Arabidopsis thaliana DEAD-box ATP-dependent RNA helicase 51 (RH51)

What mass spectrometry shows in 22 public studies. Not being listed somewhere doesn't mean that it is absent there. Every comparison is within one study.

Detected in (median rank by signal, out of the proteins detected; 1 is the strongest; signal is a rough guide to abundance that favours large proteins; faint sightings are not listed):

mature pollen  #1100 of 3700 (1 study)
embryo  #840 of 1900 (1 study)
cell suspension culture  #2000 of 4800 (1 study)
seed  #3100 of 7800 (1 study)
root  #2900 of 6600 (5 studies, 1400 to 3900)
seedling  #2800 of 5600 (6 studies, 2500 to 3800)
shoot  #3000 of 6000 (3 studies, 2500 to 3200)
whole plant  #4700 of 8500 (2 studies, 3200 to 6200)

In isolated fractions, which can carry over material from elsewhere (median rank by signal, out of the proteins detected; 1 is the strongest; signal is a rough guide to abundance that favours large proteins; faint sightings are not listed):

inflorescence, nuclei-enriched extract  #540 of 3200 (1 study)

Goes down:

Cvi-0 vs Col-0, imbibed seeds, monosomal fraction — seeds of Arabidopsis thaliana accession Cvi-0 vs seeds of Arabidopsis thaliana accession Col-0 — 7.1-fold (n=3)
Cvi-0 vs Col-0, imbibed seeds, polysomal fraction — seeds of Arabidopsis thaliana accession Cvi-0 vs seeds of Arabidopsis thaliana accession Col-0 — 3.3-fold (n=3)
cycloheximide (24 h) vs no cycloheximide (24 h), wild type — 15-day-old Arabidopsis thaliana Col-0 seedlings grown on MS agar with 1% sucrose — quantified only in WT 24 h (n=5)
light-grown vs dark-grown — Arabidopsis thaliana cell suspension cultures — 1.8-fold (n=4)
nitrogen starvation vs control with nitrogen — Arabidopsis thaliana Col-0 plants — 6.2-fold (n=4)
nitrogen starvation vs control with nitrogen, in atg5 knockout — Arabidopsis thaliana plants — 13-fold (n=4)
nitrogen starvation vs control with nitrogen, in atg7 knockout — Arabidopsis thaliana plants — 7.5-fold (n=4)
nitrogen starvation vs control with nitrogen, in atg8 nine-gene mutant — Arabidopsis thaliana plants — 5.2-fold (n=4)

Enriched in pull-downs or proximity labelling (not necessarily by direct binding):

TRB1-GFP pull-down vs EDS1-GFP background control — anti-GFP pull-downs from nuclei-enriched extracts of leaves of transgenic Arabidopsis thaliana plants — 2.8-fold (n=3)
YFP-RH3 pull-down vs untransformed control, Pst DC3000 hrcC- inoculated — anti-GFP pull-downs from leaves of adult Arabidopsis thaliana plants inoculated with Pseudomonas syringae pv. tomato DC3000 hrcC- — quantified only in RH3 hrcC- (n=3)
YFP-RH3 pull-down vs untransformed control, Pst DC3000 (HopZ1a) inoculated — anti-GFP pull-downs from leaves of adult Arabidopsis thaliana plants inoculated with Pseudomonas syringae pv. tomato DC3000 (HopZ1a) — quantified only in RH3 HopZ1a (n=3)
VRN1-FLAG line #24 IP vs IP in wild type without the transgene — anti-FLAG immunoprecipitates from crosslinked nuclei of Arabidopsis thaliana seedlings — 2.9-fold (n=2)
VRN1-FLAG line #37 IP vs IP in wild type without the transgene — anti-FLAG immunoprecipitates from crosslinked nuclei of Arabidopsis thaliana seedlings — 4.2-fold (n=2)